## Serpinb6d (OTTMUSG00000000712 protein), Mus musculus

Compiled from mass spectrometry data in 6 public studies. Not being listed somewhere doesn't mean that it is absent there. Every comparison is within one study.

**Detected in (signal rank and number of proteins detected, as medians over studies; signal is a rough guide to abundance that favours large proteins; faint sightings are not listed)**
- feces (microbial community with Mus musculus) [#200 of 750 (1 study)]
- forepaw [#330 of 1800 (1 study)]
- ear dermis [#420 of 2000 (1 study)]
- skin [#2200 of 5400 (2 studies, 510 to 4000)]
- MH22a cells [#4400 of 6300 (1 study)]